== I79_019322 (40S ribosomal protein S12) in Cricetulus griseus [G3I737] ==

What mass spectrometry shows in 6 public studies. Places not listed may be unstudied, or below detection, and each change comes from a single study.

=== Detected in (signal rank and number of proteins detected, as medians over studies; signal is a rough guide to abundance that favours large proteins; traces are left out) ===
  CHO-K1GS cells — #210 of 4700 (1 study)
  CHO-K1 cells — #490 of 3700 (4 studies, 360 to 600)

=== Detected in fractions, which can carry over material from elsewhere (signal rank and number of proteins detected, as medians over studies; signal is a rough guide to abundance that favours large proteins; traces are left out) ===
  CHO cells, subcellular fractions pooled — #150 of 4600 (1 study)
  CHO cells, culture medium — #350 of 1400 (1 study)